**Mus musculus Grhpr (Glyoxylate reductase/hydroxypyruvate reductase) [Q91Z53] (entries 1 to 229 of 459)**

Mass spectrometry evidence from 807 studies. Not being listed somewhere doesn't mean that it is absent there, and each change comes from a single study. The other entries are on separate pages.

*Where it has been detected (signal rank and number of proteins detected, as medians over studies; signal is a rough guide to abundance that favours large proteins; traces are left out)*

• midbrain [#150 of 5100 (1 study)]
• mini-oocytes [#190 of 6000 (1 study)]
• kidney tubules [#220 of 6100 (2 studies, 150 to 280)]
• nucleus pulposus [#200 of 4300 (1 study)]
• liver [#240 of 4300 (99 studies, middle half 160 to 420)]
• kidney [#260 of 4600 (29 studies, middle half 200 to 320)]
• primary hepatocytes [#290 of 4900 (2 studies, 130 to 440)]
• late 2-cell embryo [#300 of 5200 (2 studies, 220 to 370)]
• oocytes and preimplantation embryos [#210 of 2600 (1 study)]
• late 1-cell embryo [#340 of 5200 (2 studies, 240 to 430)]
• ovary [#410 of 6900 (2 studies, 320 to 490)]
• full-grown oocytes [#280 of 3200 (2 studies, 220 to 340)]
• gonadal adipose tissue [#400 of 6400 (1 study)]
• left atrium [#390 of 5300 (2 studies, 320 to 460)]
• visceral adipose tissue [#430 of 6300 (2 studies, 360 to 500)]
• subcutaneous adipose tissue [#430 of 6200 (2 studies, 420 to 440)]
• MII oocytes [#410 of 5200 (3 studies, 250 to 470)]
• right atrium [#420 of 5500 (2 studies, 340 to 500)]
• cardiac outflow tract [#460 of 6200 (1 study)]
• rectus femoris muscle [#300 of 2700 (1 study)]
• marginal zone B cells [#440 of 4900 (1 study)]
• splenic marginal zone B cells [#440 of 4900 (1 study)]
• pancreatic epithelial cells [#460 of 5400 (1 study)]
• stomach [#560 of 7700 (3 studies, 520 to 760)]
• brown adipose tissue [#440 of 4300 (11 studies, middle half 410 to 580)]
• adipose tissue [#540 of 6500 (1 study)]
• pancreas [#350 of 2700 (5 studies, 120 to 590)]
• germinal vesicle oocytes [#430 of 3800 (2 studies, 310 to 560)]
• kidney cortex [#300 of 1700 (2 studies, 200 to 400)]
• thoracic aorta [#650 of 7900 (1 study)]
• spinal cord [#420 of 3300 (6 studies, 250 to 1400)]
• right ventricle [#520 of 4800 (4 studies, 350 to 600)]
• subcutaneous white adipose tissue [#600 of 6100 (3 studies, 580 to 640)]
• left ventricle [#520 of 4600 (7 studies, 130 to 690)]
• jejunum [#570 of 5400 (3 studies, 350 to 950)]
• hepatocytes [#500 of 3900 (5 studies, 110 to 630)]
• induced regulatory T cells [#490 of 3800 (1 study)]
• gastrocnemius muscle [#390 of 2300 (8 studies, middle half 280 to 490)]
• submandibular gland [#510 of 3900 (1 study)]
• hypothalamus [#520 of 3900 (9 studies, middle half 480 to 640)]
• back skin dermis [#360 of 1900 (1 study)]
• embryo [#620 of 5400 (2 studies, 380 to 850)]
• prostate [#470 of 3100 (2 studies)]
• Hepa 1-6 cells [#680 of 6100 (2 studies, 570 to 780)]
• skeletal muscle [#490 of 3200 (17 studies, middle half 380 to 670)]
• ventral tegmental area [#510 of 3200 (1 study)]
• large intestine [#790 of 7300 (1 study)]
• 4-cell embryo [#380 of 1700 (4 studies, 240 to 470)]
• pluripotent stem cells [#770 of 7000 (1 study)]
• Paneth cells (Mus musculus with Salmonella enterica) [#630 of 4600 (1 study)]
• heart [#550 of 3400 (35 studies, middle half 430 to 630)]
• heart infarct border zone [#520 of 2900 (1 study)]
• 8-cell embryo [#420 of 1900 (4 studies, 220 to 500)]
• cardiomyocytes [#390 of 1600 (4 studies, 340 to 1100)]
• corpus callosum [#710 of 5100 (2 studies, 710 to 720)]
• muscle-tendon junction [#590 of 3400 (1 study)]
• 2-cell embryo [#440 of 1800 (2 studies, 400 to 480)]
• aorta [#610 of 3600 (5 studies, 420 to 870)]
• triceps brachii muscle [#460 of 2000 (1 study)]
• muscle [#610 of 3500 (2 studies, 530 to 690)]
• glomeruli [#1000 of 9700 (1 study)]
• Paneth cells [#700 of 4600 (1 study)]
• glomerulus [#670 of 4200 (5 studies, 140 to 1600)]
• morula [#510 of 2400 (4 studies, 300 to 1100)]
• neural retina [#830 of 6200 (2 studies, 760 to 900)]
• 1-cell embryo [#470 of 2000 (2 studies, 410 to 530)]
• heart left ventricle [#540 of 2500 (8 studies, middle half 430 to 650)]
• striatum [#740 of 4700 (11 studies, middle half 630 to 1200)]
• spinal cord macrophages [#1000 of 8400 (1 study)]
• soleus muscle [#650 of 3500 (8 studies, middle half 500 to 780)]
• intestine [#890 of 6000 (4 studies, 550 to 1900)]
• lacrimal gland [#440 of 1500 (1 study)]
• pancreatic islets [#880 of 5700 (6 studies, 570 to 1600)]
• lens fiber cells [#560 of 2300 (1 study)]
• kidney (Mus musculus with Mouse kidney parvovirus) [#530 of 2100 (1 study)]
• Y1 cells [#680 of 3400 (1 study)]
• sperm [#760 of 4200 (3 studies, 740 to 850)]
• blood plasma (Mus musculus with Candida albicans) [#250 of 450 (1 study)]
• blastocyst [#770 of 4200 (5 studies, 420 to 960)]
• brain interstitial fluid [#270 of 510 (1 study)]
• oocytes [#640 of 2800 (6 studies, 300 to 1300)]
• metaphase II oocytes [#490 of 1600 (1 study)]
• urine [#550 of 2000 (1 study)]
• Ba/F3 cells [#860 of 4900 (3 studies, 770 to 1300)]
• cytotoxic T cells [#1000 of 6600 (5 studies, 810 to 1300)]
• tibialis anterior muscle [#540 of 1900 (4 studies, 450 to 740)]
• C2C12 cells [#970 of 6100 (2 studies, 920 to 1000)]
• epididymal white adipose tissue [#870 of 4800 (5 studies, 400 to 1500)]
• brain [#890 of 5000 (43 studies, middle half 640 to 1200)]
• head [#970 of 5800 (1 study)]
• hepatoma cells [#1200 of 8600 (1 study)]
• gonadal white adipocytes [#1100 of 7600 (1 study)]
• reprogrammed hepatocytes [#800 of 3800 (1 study)]
• saliva [#680 of 2700 (1 study)]
• hippocampus [#830 of 4100 (48 studies, middle half 620 to 1200)]
• extensor digitorum longus muscle [#760 of 3400 (2 studies, 550 to 970)]
• T-cell blasts [#840 of 4100 (1 study)]
• cortex [#750 of 3400 (4 studies, 250 to 1000)]
• MEF cells [#940 of 5100 (1 study)]
• CGR8 cells [#1000 of 6000 (1 study)]
• aortic root [#660 of 2400 (1 study)]
• CD4+ T cells [#1100 of 6600 (8 studies, middle half 820 to 1300)]
• spleen B cells [#1000 of 5900 (2 studies, 970 to 1100)]
• activated T cells [#640 of 2300 (1 study)]
• brain endothelial cells [#950 of 4900 (4 studies, 770 to 1000)]
• peripheral nerve [#740 of 2900 (1 study)]
• splenic red pulp macrophages [#1100 of 6400 (1 study)]
• thymus [#1200 of 7800 (3 studies, 1200 to 1900)]
• intestinal organoids [#940 of 4600 (3 studies, 540 to 1200)]
• lens [#770 of 3100 (2 studies, 740 to 800)]
• brainstem [#980 of 5000 (2 studies, 490 to 1500)]
• renal proximal tubule cells [#630 of 2000 (1 study)]
• kidney glomerulus [#1300 of 8800 (1 study)]
• quadriceps muscle [#790 of 3100 (3 studies, 570 to 1200)]
• pericytes [#1000 of 5000 (1 study)]
• B cells [#1100 of 6000 (3 studies, 770 to 2900)]
• posterior presomitic mesoderm [#1200 of 7400 (1 study)]
• retina [#800 of 3100 (15 studies, middle half 560 to 990)]
• nucleus accumbens [#600 of 1700 (4 studies, 440 to 820)]
• gastruloids [#1000 of 5000 (1 study)]
• gonadal white adipose tissue [#480 of 1000 (1 study)]
• cancer-associated fibroblasts [#1100 of 5500 (1 study)]
• testis [#1100 of 5200 (9 studies, middle half 760 to 1200)]
• Th2 cells [#1300 of 7200 (2 studies, 780 to 1800)]
• lung fibroblasts [#1300 of 7100 (1 study)]
• retinal progenitor cells [#1100 of 4700 (1 study)]
• dentate gyrus [#950 of 3800 (2 studies, 910 to 990)]
• abscess interface (Mus musculus with Staphylococcus aureus) [#720 of 2200 (1 study)]
• lung adenocarcinoma cells [#1200 of 5500 (1 study)]
• spleen [#1200 of 6300 (12 studies, middle half 960 to 1400)]
• cortical thymic epithelial cells [#850 of 2900 (1 study)]
• RAW264.7 cells [#1100 of 5300 (3 studies, 810 to 2800)]
• anterior presomitic mesoderm [#1400 of 7500 (1 study)]
• somites [#1400 of 7500 (1 study)]
• thalamus [#1100 of 5200 (2 studies, 750 to 1500)]
• microglia [#1200 of 6000 (9 studies, middle half 1200 to 1600)]
• MIN6 cells [#1200 of 5600 (2 studies, 990 to 1400)]
• superior mesenteric artery [#790 of 2400 (1 study)]
• intestinal crypts [#1000 of 4100 (1 study)]
• peritoneal macrophages [#1300 of 6800 (1 study)]
• embryonic stem cells [#1100 of 4900 (26 studies, middle half 810 to 1600)]
• cultured microglia [#1400 of 7000 (1 study)]
• forebrain [#1100 of 4700 (2 studies, 700 to 1600)]
• BV-2 cells [#1300 of 6000 (5 studies, 990 to 3400)]
• medial forebrain bundle [#640 of 1500 (1 study)]
• leukemia stem cells [#1300 of 6100 (2 studies, 980 to 1600)]
• sublingual gland [#1000 of 3900 (1 study)]
• alveolar type 2 cells [#1000 of 3700 (1 study)]
• cerebral cortex [#1200 of 4500 (15 studies, middle half 830 to 1600)]
• cerebellum [#1000 of 3500 (12 studies, middle half 790 to 1400)]
• small intestine [#1300 of 6000 (2 studies, 810 to 1900)]
• activated B cells [#1500 of 7800 (2 studies, 1400 to 1700)]
• γδT17 cells [#1400 of 6100 (1 study)]
• Pfa1 embryonic fibroblasts [#770 of 1900 (1 study)]
• spinal cord neural stem cells [#1300 of 5400 (1 study)]
• ventral mesencephalon [#680 of 1500 (1 study)]
• cecum [#1200 of 4200 (1 study)]
• CD8+ T cells [#1400 of 6500 (15 studies, middle half 1100 to 2100)]
• C2C12 myotubes [#1100 of 3700 (4 studies, 300 to 1300)]
• medial prefrontal cortex [#890 of 2400 (1 study)]
• caudate putamen [#690 of 1500 (1 study)]
• prefrontal cortex [#1400 of 5600 (4 studies, 1100 to 1700)]
• hematopoietic progenitor cells [#1500 of 6600 (1 study)]
• lung [#1300 of 5400 (20 studies, middle half 1200 to 1600)]
• iKras PDAC cells [#1300 of 5100 (1 study)]
• EpH4 cells [#780 of 1800 (1 study)]
• small cell lung cancer cells [#1400 of 5700 (1 study)]
• fetal liver HSPCs [#1100 of 3800 (1 study)]
• spermatocytes [#1600 of 7000 (1 study)]
• neural progenitor cells [#1300 of 4600 (2 studies, 1200 to 1300)]
• skin [#1400 of 5400 (2 studies, 1200 to 1600)]
• spermatogonia [#1500 of 5900 (2 studies, 1300 to 1600)]
• cerebrospinal fluid [#840 of 1900 (3 studies, 670 to 850)]
• diaphragm [#1500 of 6100 (1 study)]
• kidney abscess (Mus musculus with Staphylococcus aureus) [#880 of 2100 (1 study)]
• liver sinusoidal endothelial cells [#1500 of 6500 (1 study)]
• neuroblastoma tumor [#1800 of 8200 (2 studies, 1600 to 1900)]
• inhibitory forebrain neurons [#1200 of 3800 (1 study)]
• pancreatic cancer cells [#1700 of 7100 (1 study)]
• tendon [#1100 of 3000 (2 studies, 920 to 1200)]
• neocortex [#1400 of 5100 (1 study)]
• skeletal muscle fibers [#860 of 1800 (1 study)]
• frontal cortex [#1500 of 5400 (2 studies, 1200 to 1800)]
• cortical astrocytes [#1600 of 6500 (1 study)]
• granulosa cells [#1100 of 3200 (1 study)]
• Th17 cells [#1400 of 4600 (2 studies, 820 to 1900)]
• BMA3.1A7 cells [#1500 of 5500 (1 study)]
• small mesenteric artery [#670 of 1100 (1 study)]
• skin fibroblasts [#1500 of 5400 (1 study)]
• IMG microglial cells [#1800 of 7700 (2 studies, 1300 to 2300)]
• mammary tumor cells [#1100 of 2800 (2 studies, 520 to 1600)]
• circle of Willis [#1300 of 4000 (1 study)]
• activated splenocytes [#1500 of 5000 (1 study)]
• dentate gyrus granule cell layer [#1300 of 3700 (1 study)]
• LM3 cells [#1600 of 5800 (1 study)]
• blood plasma [#910 of 1900 (2 studies, 860 to 950)]
• peritoneal mast cells [#1400 of 4700 (1 study)]
• motor cortex [#970 of 2100 (1 study)]
• tear fluid [#780 of 1300 (2 studies, 690 to 880)]
• paw skin [#1800 of 6900 (2 studies)]
• spleen T cells [#1300 of 3300 (1 study)]
• colon (Mus musculus with Citrobacter rodentium) [#1500 of 4700 (1 study)]
• cortical cultures (Mus musculus with Human alphaherpesvirus 1) [#1400 of 4100 (1 study)]
• immortalized bone marrow-derived macrophages [#1400 of 3900 (4 studies, 920 to 1700)]
• colon [#1300 of 3300 (12 studies, middle half 1000 to 1600)]
• rod photoreceptors [#720 of 1100 (1 study)]
• activated CD4+ T cells [#1600 of 4800 (1 study)]
• peritoneal exudate cells [#1500 of 4700 (1 study)]
• immortalized macrophages [#1600 of 4900 (1 study)]
• small intestine epithelium [#1500 of 4200 (2 studies, 1300 to 1700)]
• blood progenitor cells [#2100 of 8300 (1 study)]
• middle cerebral artery [#750 of 1100 (1 study)]
• ear dermis [#1000 of 2000 (1 study)]
• lung tumor [#1600 of 5000 (2 studies, 1300 to 2000)]
• T cells [#1800 of 6100 (3 studies, 640 to 1900)]
• mesangial cells [#1400 of 3500 (1 study)]
• intestinal epithelial cells [#2000 of 7300 (1 study)]
• Hoxb8-derived macrophages [#1700 of 5100 (2 studies, 1400 to 1900)]
• cortical cultures [#1500 of 4200 (1 study)]
• 3T3-L1 adipocytes [#1300 of 3000 (1 study)]
• bone marrow [#1600 of 4400 (4 studies, 940 to 1700)]
• podocytes [#1700 of 5500 (2 studies, 1700 to 1800)]
• cerebral microvessels [#1100 of 2300 (1 study)]
• olfactory bulb [#1400 of 3600 (3 studies, 980 to 2600)]
• embryonic cerebral cortex [#1800 of 6200 (2 studies, 1600 to 2100)]
• AML cells [#1800 of 5600 (1 study)]
• naive CD4+ T cells [#1500 of 3800 (3 studies, 1400 to 1600)]
• proximal colon [#1900 of 5900 (1 study)]
• bone marrow pro/pre-B cells [#1600 of 4200 (1 study)]